Title: Saccharomyces cerevisiae MSH3 (DNA mismatch repair protein MSH3)

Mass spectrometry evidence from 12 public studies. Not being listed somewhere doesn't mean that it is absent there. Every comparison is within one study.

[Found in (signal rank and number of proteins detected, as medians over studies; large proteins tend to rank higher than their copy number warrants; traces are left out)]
- cultured cells | no. 2100 of 3700 (9 studies, middle half 1700 to 2500)

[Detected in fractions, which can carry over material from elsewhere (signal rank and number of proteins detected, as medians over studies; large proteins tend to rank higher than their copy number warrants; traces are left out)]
- cultured cells, chromatin | no. 870 of 4600 (1 study)

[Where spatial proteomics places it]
- nucleus | yeast cells

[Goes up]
- nitrogen limitation (C/N 30) vs carbon limitation, in Saccharomyces cerevisiae chemostat cultures at dilution rate 0.2 per hour: 1.7× (n=2)
- nitrogen limitation (C/N 50) vs carbon limitation, in Saccharomyces cerevisiae chemostat cultures at dilution rate 0.2 per hour: 2× (n=2)